Proteins in the cellular (salt and detergent) extract of human inner-arm skin (1 to 296 of 1481)

Full-thickness skin from the inner arm, a site largely shielded from sunlight, was milled frozen and extracted step by step. This first extraction used high salt with the mild detergent CHAPS to release cellular and loosely bound proteins, leaving the more tightly bound extracellular matrix behind for later fractions. The donors included both young and older adults.

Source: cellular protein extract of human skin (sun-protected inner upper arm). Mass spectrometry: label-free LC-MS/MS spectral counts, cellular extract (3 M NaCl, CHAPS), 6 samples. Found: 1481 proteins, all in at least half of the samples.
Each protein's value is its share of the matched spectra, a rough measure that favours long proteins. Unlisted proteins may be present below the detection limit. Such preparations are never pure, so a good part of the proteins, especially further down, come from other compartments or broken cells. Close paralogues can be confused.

  Albumin (ALB) [P02768]	61000 ppm, annotated in: secreted
  Hemoglobin subunit alpha (HBA1) [P69905]	23000 ppm
  Hemoglobin subunit beta (HBB) [P68871]	17000 ppm
  Collagen alpha-3(VI) chain (COL6A3) [P12111]	17000 ppm, annotated in: secreted and extracellular space
  Neuroblast differentiation-associated protein AHNAK (AHNAK) [Q09666]	14000 ppm, annotated in: nucleus
  Serotransferrin (TF) [P02787]	10000 ppm, annotated in: secreted
  Complement C3 (C3) [P01024]	10000 ppm, annotated in: secreted and cell surface
  Filamin-A (FLNA) [P21333]	9400 ppm, annotated in: cytoplasm and cell cortex
  Actin, cytoplasmic 1 (ACTB) [P60709]	8300 ppm, annotated in: cytoplasm and cytoskeleton
  Apolipoprotein B-100 (APOB) [P04114]	8000 ppm, annotated in: cytoplasm and secreted
  Fibrillin-1 (FBN1) [P35555]	8000 ppm, annotated in: secreted and extracellular space
  Alpha-2-macroglobulin (A2M) [P01023]	7800 ppm, annotated in: secreted
  Spectrin alpha chain, non-erythrocytic 1 (SPTAN1) [Q13813]	7700 ppm, annotated in: cytoplasm and cytoskeleton
  Myosin-9 (MYH9) [P35579]	7000 ppm, annotated in: cytoplasm and cytoskeleton
  Vimentin (VIM) [P08670]	6600 ppm, annotated in: cytoplasm and cytoskeleton
  Tenascin-X (TNXB) [P22105]	6300 ppm, annotated in: secreted and extracellular space
  Filaggrin (FLG) [P20930]	6300 ppm, annotated in: cytoplasmic granule
  Collagen alpha-1(VI) chain (COL6A1) [P12109]	6000 ppm, annotated in: secreted and extracellular space
  Immunoglobulin gamma-1 heavy chain (P0DOX5)	5700 ppm, annotated in: secreted and cell membrane
  Alpha-1-antitrypsin (SERPINA1) [P01009]	5600 ppm, annotated in: secreted and endoplasmic reticulum
  Alpha-actinin-4 (ACTN4) [O43707]	5500 ppm, annotated in: nucleus and cytoplasm
  Lumican (LUM) [P51884]	5400 ppm, annotated in: secreted and extracellular space
  Immunoglobulin kappa light chain (P0DOX7)	5300 ppm, annotated in: secreted and cell membrane
  Spectrin beta chain, non-erythrocytic 1 (SPTBN1) [Q01082]	5200 ppm, annotated in: cytoplasm and cytoskeleton
  Annexin A2 (ANXA2) [P07355]	5100 ppm, annotated in: secreted and extracellular space
  Collagen alpha-1(I) chain (COL1A1) [P02452]	4900 ppm, annotated in: secreted and extracellular space
  Decorin (DCN) [P07585]	4800 ppm, annotated in: secreted and extracellular space
  Myosin-11 (MYH11) [P35749]	4800 ppm, annotated in: melanosome
  Collagen alpha-2(VI) chain (COL6A2) [P12110]	4600 ppm, annotated in: secreted and extracellular space
  Ras GTPase-activating-like protein IQGAP1 (IQGAP1) [P46940]	4600 ppm, annotated in: cell membrane and nucleus
  Pyruvate kinase PKM (PKM) [P14618]	4600 ppm, annotated in: cytoplasm and nucleus
  Ceruloplasmin (CP) [P00450]	4500 ppm, annotated in: secreted
  Prelamin-A/C (LMNA) [P02545]	4400 ppm, annotated in: nucleus and nucleoplasm
  Complement factor H (CFH) [P08603]	4400 ppm, annotated in: secreted
  Keratin, type I cytoskeletal 10 (KRT10) [P13645]	4100 ppm, annotated in: secreted and extracellular space
  Complement C4-A (C4A) [P0C0L4]	4000 ppm, annotated in: secreted and synapse
  Fibrinogen beta chain (FGB) [P02675]	4000 ppm, annotated in: secreted
  Collagen alpha-1(XIV) chain (COL14A1) [Q05707]	3900 ppm, annotated in: secreted and extracellular space
  Hemopexin (HPX) [P02790]	3900 ppm, annotated in: secreted
  Histone H2B type 1-J (H2BC11) [P06899]	3800 ppm, annotated in: nucleus and chromosome
  Tubulin alpha-1B chain (TUBA1B) [P68363]	3700 ppm, annotated in: cytoplasm and cytoskeleton
  Glyceraldehyde-3-phosphate dehydrogenase (GAPDH) [P04406]	3600 ppm, annotated in: cytoplasm and cytosol
  Apolipoprotein A-I (APOA1) [P02647]	3600 ppm, annotated in: secreted
  Tubulin beta chain (TUBB) [P07437]	3500 ppm, annotated in: cytoplasm and cytoskeleton
  Gelsolin (GSN) [P06396]	3500 ppm, annotated in: cytoplasm and cytoskeleton
  Elongation factor 2 (EEF2) [P13639]	3500 ppm, annotated in: cytoplasm and nucleus
  Talin-1 (TLN1) [Q9Y490]	3500 ppm, annotated in: cell projection and ruffle membrane
  Clathrin heavy chain 1 (CLTC) [Q00610]	3400 ppm, annotated in: cytoplasmic vesicle membrane and membrane
  Prolargin (PRELP) [P51888]	3400 ppm, annotated in: secreted and extracellular space
  Plectin (PLEC) [Q15149]	3400 ppm, annotated in: cytoplasm and cytoskeleton
  Heat shock 70 kDa protein 1A (HSPA1A) [P0DMV8]	3400 ppm, annotated in: cytoplasm and nucleus
  Keratin, type II cytoskeletal 1 (KRT1) [P04264]	3200 ppm, annotated in: cell membrane and cytoplasm
  Vinculin (VCL) [P18206]	3100 ppm, annotated in: cell membrane and cell junction
  Haptoglobin (HP) [P00738]	3100 ppm, annotated in: secreted
  Fibrinogen alpha chain (FGA) [P02671]	3000 ppm, annotated in: secreted
  Annexin A6 (ANXA6) [P08133]	3000 ppm, annotated in: cytoplasm and melanosome
  14-3-3 protein sigma (SFN) [P31947]	3000 ppm, annotated in: cytoplasm and nucleus
  Vitamin D-binding protein (GC) [P02774]	2900 ppm, annotated in: secreted
  Phosphoglycerate kinase 1 (PGK1) [P00558]	2900 ppm, annotated in: cytoplasm and cytosol
  Immunoglobulin heavy constant mu (IGHM) [P01871]	2800 ppm, annotated in: secreted and cell membrane
  Heat shock protein HSP 90-alpha (HSP90AA1) [P07900]	2800 ppm, annotated in: nucleus and cytoplasm
  Fibrinogen gamma chain (FGG) [P02679]	2800 ppm, annotated in: secreted
  Alpha-enolase (ENO1) [P06733]	2700 ppm, annotated in: cytoplasm and cell membrane
  ATP synthase F(1) complex subunit beta, mitochondrial (ATP5F1B) [P06576]	2700 ppm, annotated in: mitochondrion
  Elongation factor 1-alpha 1 (EEF1A1) [P68104]	2700 ppm, annotated in: cytoplasm and nucleus
  Annexin A5 (ANXA5) [P08758]	2700 ppm
  Moesin (MSN) [P26038]	2700 ppm, annotated in: cell membrane and cytoplasm
  Cytoplasmic dynein 1 heavy chain 1 (DYNC1H1) [Q14204]	2600 ppm, annotated in: cytoplasm and cytoskeleton
  Galectin-7 (LGALS7) [P47929]	2600 ppm, annotated in: cytoplasm and nucleus
  Fatty acid synthase (FASN) [P49327]	2500 ppm, annotated in: cytoplasm and melanosome
  Catalase (CAT) [P04040]	2500 ppm, annotated in: peroxisome
  Immunoglobulin heavy constant alpha 1 (IGHA1) [P01876]	2500 ppm, annotated in: secreted and cell membrane
  Actin, aortic smooth muscle (ACTA2) [P62736]	2500 ppm, annotated in: cytoplasm and cytoskeleton
  Carbonic anhydrase 1 (CA1) [P00915]	2500 ppm, annotated in: cytoplasm
  Complement factor B (CFB) [P00751]	2400 ppm, annotated in: secreted and cell surface
  EH domain-containing protein 2 (EHD2) [Q9NZN4]	2400 ppm, annotated in: cell membrane and membrane
  Annexin A1 (ANXA1) [P04083]	2400 ppm, annotated in: nucleus and cytoplasm
  Filamin-B (FLNB) [O75369]	2400 ppm, annotated in: cytoplasm and cell cortex
  Biglycan (BGN) [P21810]	2400 ppm, annotated in: secreted and extracellular space
  Transketolase (TKT) [P29401]	2400 ppm
  Keratin, type II cytoskeletal 2 epidermal (KRT2) [P35908]	2300 ppm, annotated in: cytoplasm
  Immunoglobulin heavy constant gamma 3 (IGHG3) [P01860]	2300 ppm, annotated in: secreted and cell membrane
  Rab GDP dissociation inhibitor beta (GDI2) [P50395]	2300 ppm, annotated in: cytoplasm and membrane
  Suprabasin (SBSN) [Q6UWP8]	2300 ppm, annotated in: secreted
  Protein disulfide-isomerase (P4HB) [P07237]	2300 ppm, annotated in: endoplasmic reticulum and melanosome
  Fructose-bisphosphate aldolase A (ALDOA) [P04075]	2300 ppm, annotated in: cytoplasm and myofibril
  Transitional endoplasmic reticulum ATPase (VCP) [P55072]	2200 ppm, annotated in: cytoplasm and cytosol
  Endoplasmin (HSP90B1) [P14625]	2200 ppm, annotated in: endoplasmic reticulum and sarcoplasmic reticulum lumen
  Heat shock cognate 71 kDa protein (HSPA8) [P11142]	2200 ppm, annotated in: cytoplasm and melanosome
  Peptidyl-prolyl cis-trans isomerase A (PPIA) [P62937]	2100 ppm, annotated in: cytoplasm and secreted
  Plasminogen (PLG) [P00747]	2100 ppm, annotated in: secreted
  Dihydropyrimidinase-related protein 2 (DPYSL2) [Q16555]	2100 ppm, annotated in: cytoplasm and cytosol
  Coagulation factor XIII A chain (F13A1) [P00488]	2100 ppm, annotated in: cytoplasm and secreted
  Triosephosphate isomerase (TPI1) [P60174]	2100 ppm, annotated in: cytoplasm
  Collagen alpha-2(I) chain (COL1A2) [P08123]	2100 ppm, annotated in: secreted and extracellular space
  Serpin B5 (SERPINB5) [P36952]	2000 ppm, annotated in: secreted and extracellular space
  L-lactate dehydrogenase A chain (LDHA) [P00338]	2000 ppm, annotated in: cytoplasm
  Apolipoprotein A-IV (APOA4) [P06727]	2000 ppm, annotated in: secreted
  Immunoglobulin lambda-1 light chain (P0DOX8)	2000 ppm, annotated in: secreted and cell membrane
  Ribonuclease inhibitor (RNH1) [P13489]	2000 ppm, annotated in: cytoplasm and nucleus
  Endoplasmic reticulum chaperone BiP (HSPA5) [P11021]	2000 ppm, annotated in: endoplasmic reticulum and melanosome
  Tropomyosin alpha-4 chain (TPM4) [P67936]	2000 ppm, annotated in: cytoplasm and cytoskeleton
  Glycogen phosphorylase, brain form (PYGB) [P11216]	2000 ppm
  Alpha-1-acid glycoprotein 1 (ORM1) [P02763]	2000 ppm, annotated in: secreted
  Heterogeneous nuclear ribonucleoproteins A2/B1 (HNRNPA2B1) [P22626]	1900 ppm, annotated in: nucleus and nucleoplasm
  Plastin-2 (LCP1) [P13796]	1900 ppm, annotated in: cytoplasm and cytoskeleton
  Inter-alpha-trypsin inhibitor heavy chain H2 (ITIH2) [P19823]	1900 ppm, annotated in: secreted
  Peroxiredoxin-2 (PRDX2) [P32119]	1900 ppm, annotated in: cytoplasm
  Antithrombin-III (SERPINC1) [P01008]	1900 ppm, annotated in: secreted and extracellular space
  Ubiquitin-like modifier-activating enzyme 1 (UBA1) [P22314]	1900 ppm, annotated in: cytoplasm and mitochondrion
  Zinc-alpha-2-glycoprotein (AZGP1) [P25311]	1800 ppm, annotated in: secreted
  Peroxiredoxin-1 (PRDX1) [Q06830]	1800 ppm, annotated in: cytoplasm and melanosome
  14-3-3 protein epsilon (YWHAE) [P62258]	1800 ppm, annotated in: nucleus and cytoplasm
  Alpha-actinin-1 (ACTN1) [P12814]	1800 ppm, annotated in: cytoplasm and cytoskeleton
  Protein disulfide-isomerase A3 (PDIA3) [P30101]	1800 ppm, annotated in: endoplasmic reticulum and melanosome
  Caspase-14 (CASP14) [P31944]	1800 ppm, annotated in: cytoplasm and nucleus
  Transforming growth factor-beta-induced protein ig-h3 (TGFBI) [Q15582]	1800 ppm, annotated in: secreted and extracellular space
  Olfactomedin-like protein 1 (OLFML1) [Q6UWY5]	1700 ppm, annotated in: secreted
  Keratin, type I cytoskeletal 9 (KRT9) [P35527]	1700 ppm
  Glutamate dehydrogenase 1, mitochondrial (GLUD1) [P00367]	1700 ppm, annotated in: mitochondrion and endoplasmic reticulum
  Heat shock protein beta-1 (HSPB1) [P04792]	1700 ppm, annotated in: cytoplasm and nucleus
  Plastin-3 (PLS3) [P13797]	1700 ppm, annotated in: cytoplasm
  Peroxiredoxin-6 (PRDX6) [P30041]	1700 ppm, annotated in: cytoplasm and lysosome
  Transgelin-2 (TAGLN2) [P37802]	1600 ppm
  Prothrombin (F2) [P00734]	1600 ppm, annotated in: secreted and extracellular space
  Inter-alpha-trypsin inhibitor heavy chain H1 (ITIH1) [P19827]	1600 ppm, annotated in: secreted
  Trifunctional enzyme subunit alpha, mitochondrial (HADHA) [P40939]	1600 ppm, annotated in: mitochondrion
  Annexin A4 (ANXA4) [P09525]	1600 ppm, annotated in: zymogen granule membrane
  ATP synthase F(1) complex subunit alpha, mitochondrial (ATP5F1A) [P25705]	1600 ppm, annotated in: mitochondrion and cell membrane
  Adenylyl cyclase-associated protein 1 (CAP1) [Q01518]	1600 ppm, annotated in: cell membrane
  Cofilin-1 (CFL1) [P23528]	1600 ppm, annotated in: nucleus and cytoplasm
  Inter-alpha-trypsin inhibitor heavy chain H4 (ITIH4) [Q14624]	1600 ppm, annotated in: secreted
  Keratin, type II cytoskeletal 5 (KRT5) [P13647]	1600 ppm, annotated in: cytoplasm
  Histone H4 (H4C1) [P62805]	1500 ppm, annotated in: nucleus and chromosome
  All-trans-retinol dehydrogenase [NAD(+)] ADH1B (ADH1B) [P00325]	1500 ppm, annotated in: cytoplasm
  Glucose-6-phosphate isomerase (GPI) [P06744]	1500 ppm, annotated in: cytoplasm and secreted
  Unconventional myosin-Ic (MYO1C) [O00159]	1500 ppm, annotated in: cytoplasm and nucleus
  60 kDa heat shock protein, mitochondrial (HSPD1) [P10809]	1500 ppm, annotated in: mitochondrion
  14-3-3 protein zeta/delta (YWHAZ) [P63104]	1500 ppm, annotated in: cytoplasm and melanosome
  Nucleolin (NCL) [P19338]	1500 ppm, annotated in: nucleus and nucleolus
  Immunoglobulin lambda constant 2 (IGLC2) [P0DOY2]	1500 ppm, annotated in: secreted and cell membrane
  Carbonyl reductase [NADPH] 1 (CBR1) [P16152]	1500 ppm, annotated in: cytoplasm
  Malate dehydrogenase, mitochondrial (MDH2) [P40926]	1500 ppm, annotated in: mitochondrion
  Alpha-2-HS-glycoprotein (AHSG) [P02765]	1500 ppm, annotated in: secreted
  Kininogen-1 (KNG1) [P01042]	1500 ppm, annotated in: secreted and extracellular space
  Keratin, type I cytoskeletal 14 (KRT14) [P02533]	1500 ppm, annotated in: cytoplasm and nucleus
  Pigment epithelium-derived factor (SERPINF1) [P36955]	1500 ppm, annotated in: secreted and melanosome
  Transgelin (TAGLN) [Q01995]	1500 ppm, annotated in: cytoplasm
  Neutral alpha-glucosidase AB (GANAB) [Q14697]	1500 ppm, annotated in: endoplasmic reticulum and Golgi
  Sodium/potassium-transporting ATPase subunit alpha-1 (ATP1A1) [P05023]	1400 ppm, annotated in: cell membrane and basolateral cell membrane
  Fibulin-1 (FBLN1) [P23142]	1400 ppm, annotated in: secreted and extracellular space
  Alpha-1B-glycoprotein (A1BG) [P04217]	1400 ppm, annotated in: secreted
  WD repeat-containing protein 1 (WDR1) [O75083]	1400 ppm, annotated in: cytoplasm and cytoskeleton
  Phosphoglycerate mutase 1 (PGAM1) [P18669]	1400 ppm
  Galectin-1 (LGALS1) [P09382]	1400 ppm, annotated in: secreted and extracellular space
  Beta-2-glycoprotein 1 (APOH) [P02749]	1400 ppm, annotated in: secreted
  X-ray repair cross-complementing protein 6 (XRCC6) [P12956]	1400 ppm, annotated in: nucleus and chromosome
  Hemoglobin subunit delta (HBD) [P02042]	1400 ppm
  Fascin (FSCN1) [Q16658]	1400 ppm, annotated in: cytoplasm and cytosol
  Aconitate hydratase, mitochondrial (ACO2) [Q99798]	1400 ppm, annotated in: mitochondrion
  Calreticulin (CALR) [P27797]	1400 ppm, annotated in: endoplasmic reticulum and cytoplasm
  Heat shock protein HSP 90-beta (HSP90AB1) [P08238]	1400 ppm, annotated in: cytoplasm and melanosome
  Calpain-1 catalytic subunit (CAPN1) [P07384]	1400 ppm, annotated in: cytoplasm and cell membrane
  Synaptic vesicle membrane protein VAT-1 homolog (VAT1) [Q99536]	1400 ppm, annotated in: cytoplasm and mitochondrion
  C4b-binding protein alpha chain (C4BPA) [P04003]	1400 ppm, annotated in: secreted
  Eukaryotic initiation factor 4A-I (EIF4A1) [P60842]	1300 ppm, annotated in: cytoplasm and perinuclear region
  Heterogeneous nuclear ribonucleoprotein K (HNRNPK) [P61978]	1300 ppm, annotated in: cytoplasm and nucleus
  X-ray repair cross-complementing protein 5 (XRCC5) [P13010]	1300 ppm, annotated in: nucleus and nucleolus
  Periostin (POSTN) [Q15063]	1300 ppm, annotated in: Golgi and secreted
  Mimecan (OGN) [P20774]	1300 ppm, annotated in: secreted and extracellular space
  Aldehyde dehydrogenase 1A1 (ALDH1A1) [P00352]	1300 ppm, annotated in: cytoplasm and cytosol
  Dihydropyrimidinase-related protein 3 (DPYSL3) [Q14195]	1300 ppm, annotated in: cytoplasm and cell projection
  Fibronectin (FN1) [P02751]	1300 ppm, annotated in: secreted and extracellular space
  Bleomycin hydrolase (BLMH) [Q13867]	1300 ppm, annotated in: cytoplasm and cytoplasmic granule
  Cullin-associated NEDD8-dissociated protein 1 (CAND1) [Q86VP6]	1200 ppm, annotated in: cytoplasm and nucleus
  Fibulin-2 (FBLN2) [P98095]	1200 ppm, annotated in: secreted and extracellular space
  Liver carboxylesterase 1 (CES1) [P23141]	1200 ppm, annotated in: endoplasmic reticulum and cytoplasm
  Tryptase beta-2 (TPSB2) [P20231]	1200 ppm, annotated in: secreted
  Complement component C9 (C9) [P02748]	1200 ppm, annotated in: secreted and target cell membrane
  Creatine kinase B-type (CKB) [P12277]	1200 ppm, annotated in: cytoplasm and cytosol
  Cathepsin D (CTSD) [P07339]	1200 ppm, annotated in: lysosome and melanosome
  Glutathione S-transferase Mu 3 (GSTM3) [P21266]	1200 ppm, annotated in: cytoplasm
  Ubiquitin-ribosomal protein eS31 fusion protein (RPS27A) [P62979]	1200 ppm, annotated in: cytoplasm and nucleus
  Afamin (AFM) [P43652]	1200 ppm, annotated in: secreted
  Immunoglobulin heavy constant gamma 2 (IGHG2) [P01859]	1200 ppm, annotated in: secreted and cell membrane
  Histone H2A type 2-A (H2AC18) [Q6FI13]	1200 ppm, annotated in: nucleus and chromosome
  Glutathione S-transferase P (GSTP1) [P09211]	1200 ppm, annotated in: cytoplasm and mitochondrion
  Nucleophosmin (NPM1) [P06748]	1200 ppm, annotated in: nucleus and nucleolus
  Filaggrin-2 (FLG2) [Q5D862]	1200 ppm, annotated in: cytoplasm and cytoplasmic granule
  Band 3 anion transport protein (SLC4A1) [P02730]	1200 ppm, annotated in: cell membrane and basolateral cell membrane
  Flavin reductase (NADPH) (BLVRB) [P30043]	1200 ppm, annotated in: cytoplasm
  Phosphatidylethanolamine-binding protein 1 (PEBP1) [P30086]	1200 ppm, annotated in: cytoplasm
  Aldehyde dehydrogenase, mitochondrial (ALDH2) [P05091]	1200 ppm, annotated in: mitochondrion
  Programmed cell death 6-interacting protein (PDCD6IP) [Q8WUM4]	1200 ppm, annotated in: cytoplasm and cytosol
  Methanethiol oxidase (SELENBP1) [Q13228]	1200 ppm, annotated in: nucleus and cytoplasm
  Ezrin (EZR) [P15311]	1200 ppm, annotated in: apical cell membrane and cell projection
  Carbonic anhydrase 2 (CA2) [P00918]	1200 ppm, annotated in: cytoplasm and cell membrane
  Chymase (CMA1) [P23946]	1200 ppm, annotated in: secreted and cytoplasmic granule
  Apolipoprotein E (APOE) [P02649]	1100 ppm, annotated in: secreted and extracellular space
  Calmodulin-like protein 5 (CALML5) [Q9NZT1]	1100 ppm
  Spliceosome RNA helicase DDX39B (DDX39B) [Q13838]	1100 ppm, annotated in: nucleus and cytoplasm
  Mast cell carboxypeptidase A (CPA3) [P15088]	1100 ppm, annotated in: cytoplasmic vesicle and secretory vesicle
  High mobility group protein B1 (HMGB1) [P09429]	1100 ppm, annotated in: nucleus and chromosome
  Elongation factor Tu, mitochondrial (TUFM) [P49411]	1100 ppm, annotated in: mitochondrion
  Profilin-1 (PFN1) [P07737]	1100 ppm, annotated in: cytoplasm and cytoskeleton
  Myosin light polypeptide 6 (MYL6) [P60660]	1100 ppm
  Guanine nucleotide-binding protein G(i) subunit alpha-2 (GNAI2) [P04899]	1100 ppm, annotated in: cytoplasm and cytoskeleton
  Chloride intracellular channel protein 1 (CLIC1) [O00299]	1100 ppm, annotated in: nucleus and cytoplasm
  Protein AMBP (AMBP) [P02760]	1100 ppm, annotated in: secreted and endoplasmic reticulum
  Periplakin (PPL) [O60437]	1100 ppm, annotated in: cell junction and desmosome
  Target of Nesh-SH3 (ABI3BP) [Q7Z7G0]	1100 ppm, annotated in: secreted
  Small ribosomal subunit protein RACK1 (RACK1) [P63244]	1100 ppm, annotated in: cell membrane and cytoplasm
  Transaldolase (TALDO1) [P37837]	1100 ppm, annotated in: nucleus and cytoplasm
  Calmodulin-1 (CALM1) [P0DP23]	1100 ppm, annotated in: cytoplasm and cytoskeleton
  Malate dehydrogenase, cytoplasmic (MDH1) [P40925]	1100 ppm, annotated in: cytoplasm and cytosol
  Leucine-rich alpha-2-glycoprotein (LRG1) [P02750]	1000 ppm, annotated in: secreted
  Desmoplakin (DSP) [P15924]	1000 ppm, annotated in: cell junction and desmosome
  Caveolae-associated protein 1 (CAVIN1) [Q6NZI2]	1000 ppm, annotated in: membrane and caveola
  Heterogeneous nuclear ribonucleoprotein A1 (HNRNPA1) [P09651]	1000 ppm, annotated in: nucleus and cytoplasm
  Four and a half LIM domains protein 1 (FHL1) [Q13642]	1000 ppm, annotated in: cytoplasm and nucleus
  Very long-chain specific acyl-CoA dehydrogenase, mitochondrial (ACADVL) [P49748]	1000 ppm, annotated in: mitochondrion
  Fatty acid-binding protein 5 (FABP5) [Q01469]	1000 ppm, annotated in: cytoplasm and nucleus
  Macrophage-capping protein (CAPG) [P40121]	1000 ppm, annotated in: nucleus and cytoplasm
  Aldo-keto reductase family 1 member C1 (AKR1C1) [Q04828]	1000 ppm, annotated in: cytoplasm and cytosol
  Annexin A8 (ANXA8) [P13928]	1000 ppm
  Eukaryotic translation initiation factor 5A-1 (EIF5A) [P63241]	1000 ppm, annotated in: cytoplasm and nucleus
  Tropomyosin alpha-1 chain (TPM1) [P09493]	1000 ppm, annotated in: cytoplasm and cytoskeleton
  ATP-dependent 6-phosphofructokinase, liver type (PFKL) [P17858]	980 ppm, annotated in: cytoplasm
  Core histone macro-H2A.1 (MACROH2A1) [O75367]	970 ppm, annotated in: nucleus and chromosome
  Protein-glutamine gamma-glutamyltransferase E (TGM3) [Q08188]	970 ppm, annotated in: cytoplasm
  Cathepsin G (CTSG) [P08311]	970 ppm, annotated in: cell membrane and cytoplasmic granule
  Alpha-1-acid glycoprotein 2 (ORM2) [P19652]	960 ppm, annotated in: secreted
  Parkinson disease protein 7 (PARK7) [Q99497]	960 ppm, annotated in: cell membrane and cytoplasm
  L-lactate dehydrogenase B chain (LDHB) [P07195]	960 ppm, annotated in: cytoplasm and mitochondrion
  4-trimethylaminobutyraldehyde dehydrogenase (ALDH9A1) [P49189]	950 ppm, annotated in: cytoplasm and cytosol
  Fatty acid-binding protein, adipocyte (FABP4) [P15090]	940 ppm, annotated in: cytoplasm and nucleus
  Small ribosomal subunit protein uS2 (RPSA) [P08865]	940 ppm, annotated in: cell membrane and cytoplasm
  Heterogeneous nuclear ribonucleoprotein A3 (HNRNPA3) [P51991]	930 ppm, annotated in: nucleus
  Peptidyl-prolyl cis-trans isomerase B (PPIB) [P23284]	930 ppm, annotated in: virion and endoplasmic reticulum
  Alcohol dehydrogenase class-3 (ADH5) [P11766]	920 ppm, annotated in: cytoplasm
  Small ribosomal subunit protein uS3 (RPS3) [P23396]	920 ppm, annotated in: cytoplasm and nucleus
  Guanine nucleotide-binding protein G(I)/G(S)/G(T) subunit beta-1 (GNB1) [P62873]	920 ppm
  Junction plakoglobin (JUP) [P14923]	920 ppm, annotated in: cell junction and adherens junction
  Tetranectin (CLEC3B) [P05452]	920 ppm, annotated in: secreted
  Extracellular superoxide dismutase [Cu-Zn] (SOD3) [P08294]	910 ppm, annotated in: secreted and extracellular space
  Citrate synthase, mitochondrial (CS) [O75390]	910 ppm, annotated in: mitochondrion
  Plasma protease C1 inhibitor (SERPING1) [P05155]	910 ppm, annotated in: secreted
  Serine/threonine-protein phosphatase 2A 65 kDa regulatory subunit A alpha isoform (PPP2R1A) [P30153]	910 ppm, annotated in: cytoplasm and nucleus
  D-3-phosphoglycerate dehydrogenase (PHGDH) [O43175]	910 ppm
  F-actin-capping protein subunit beta (CAPZB) [P47756]	900 ppm, annotated in: cytoplasm and cytoskeleton
  Vacuolar protein sorting-associated protein 35 (VPS35) [Q96QK1]	900 ppm, annotated in: cytoplasm and membrane
  Isocitrate dehydrogenase [NADP], mitochondrial (IDH2) [P48735]	900 ppm, annotated in: mitochondrion
  Calnexin (CANX) [P27824]	890 ppm, annotated in: endoplasmic reticulum and mitochondrion
  Protein S100-A10 (S100A10) [P60903]	890 ppm
  Actin-related protein 2/3 complex subunit 2 (ARPC2) [O15144]	890 ppm, annotated in: cytoplasm and cytoskeleton
  Histone H3.1 (H3C1) [P68431]	890 ppm, annotated in: nucleus and chromosome
  Histone H1.4 (H1-4) [P10412]	880 ppm, annotated in: nucleus and chromosome
  NADH-cytochrome b5 reductase 3 (CYB5R3) [P00387]	880 ppm, annotated in: endoplasmic reticulum and mitochondrion
  Caveolin-1 (CAV1) [Q03135]	870 ppm, annotated in: Golgi and cell membrane
  Puromycin-sensitive aminopeptidase (NPEPPS) [P55786]	870 ppm, annotated in: cytoplasm and cytosol
  Large ribosomal subunit protein uL10 (RPLP0) [P05388]	870 ppm, annotated in: nucleus and cytoplasm
  Trifunctional enzyme subunit beta, mitochondrial (HADHB) [P55084]	860 ppm, annotated in: mitochondrion and endoplasmic reticulum
  Transforming protein RhoA (RHOA) [P61586]	860 ppm, annotated in: cell membrane and cytoplasm
  Actin-related protein 3 (ACTR3) [P61158]	860 ppm, annotated in: cytoplasm and cytoskeleton
  Galectin-3 (LGALS3) [P17931]	850 ppm, annotated in: cytoplasm and nucleus
  Leukotriene A-4 hydrolase (LTA4H) [P09960]	850 ppm, annotated in: cytoplasm
  Ras-related protein Rab-7a (RAB7A) [P51149]	840 ppm, annotated in: cytoplasmic vesicle and phagosome membrane
  Septin-2 (SEPTIN2) [Q15019]	840 ppm, annotated in: cytoplasm and cytoskeleton
  Rho GDP-dissociation inhibitor 1 (ARHGDIA) [P52565]	840 ppm, annotated in: cytoplasm
  Olfactomedin-like protein 3 (OLFML3) [Q9NRN5]	840 ppm, annotated in: secreted
  Polypyrimidine tract-binding protein 1 (PTBP1) [P26599]	840 ppm, annotated in: nucleus
  Complement C5 (C5) [P01031]	840 ppm, annotated in: secreted and target cell membrane
  T-complex protein 1 subunit beta (CCT2) [P78371]	830 ppm, annotated in: cytoplasm
  Epoxide hydrolase 1 (EPHX1) [P07099]	830 ppm, annotated in: microsome membrane and endoplasmic reticulum
  Heterogeneous nuclear ribonucleoprotein U (HNRNPU) [Q00839]	830 ppm, annotated in: nucleus and chromosome
  Histidine-rich glycoprotein (HRG) [P04196]	820 ppm, annotated in: secreted
  Elongation factor 1-gamma (EEF1G) [P26641]	820 ppm
  Catechol O-methyltransferase (COMT) [P21964]	820 ppm, annotated in: cytoplasm and cell membrane
  Cysteine and glycine-rich protein 1 (CSRP1) [P21291]	810 ppm, annotated in: nucleus
  2-oxoglutarate dehydrogenase complex component E1 (OGDH) [Q02218]	810 ppm, annotated in: mitochondrion and nucleus
  Clusterin (CLU) [P10909]	810 ppm, annotated in: secreted and cytoplasm
  3-hydroxyacyl-CoA dehydrogenase type-2 (HSD17B10) [Q99714]	810 ppm, annotated in: mitochondrion
  Proliferation-associated protein 2G4 (PA2G4) [Q9UQ80]	810 ppm, annotated in: cytoplasm and nucleus
  Versican core protein (VCAN) [P13611]	810 ppm, annotated in: secreted and extracellular space
  Importin subunit beta-1 (KPNB1) [Q14974]	800 ppm, annotated in: cytoplasm and nucleus
  Vitronectin (VTN) [P04004]	800 ppm, annotated in: secreted and extracellular space
  ADP-ribosylation factor 5 (ARF5) [P84085]	790 ppm, annotated in: Golgi and cytoplasm
  T-complex protein 1 subunit theta (CCT8) [P50990]	790 ppm, annotated in: cytoplasm and cytoskeleton
  Tubulin polymerization-promoting protein family member 3 (TPPP3) [Q9BW30]	780 ppm, annotated in: cytoplasm and cytoskeleton
  Argininosuccinate synthase (ASS1) [P00966]	780 ppm, annotated in: cytoplasm and cytosol
  Calpastatin (CAST) [P20810]	780 ppm
  Poly(rC)-binding protein 1 (PCBP1) [Q15365]	780 ppm, annotated in: nucleus and cytoplasm
  Heparin cofactor 2 (SERPIND1) [P05546]	770 ppm
  Coronin-1C (CORO1C) [Q9ULV4]	770 ppm, annotated in: cell membrane and cell projection
  Aldo-keto reductase family 1 member A1 (AKR1A1) [P14550]	770 ppm, annotated in: cytoplasm and cytosol
  Nucleoside diphosphate kinase A (NME1) [P15531]	760 ppm, annotated in: cytoplasm and nucleus

Blood proteins lead the list, including albumin, both haemoglobin chains, transferrin, complement C3, alpha-2-macroglobulin and immunoglobulins, which reflects blood held in the dermal vasculature. Dermal matrix components such as collagen VI chains, fibrillin-1, tenascin-X, lumican and decorin rank high alongside cytoskeletal proteins like filamin-A, actin, spectrin and vimentin. Epidermal proteins such as filaggrin and keratin 10 are also present because the samples contained all skin layers.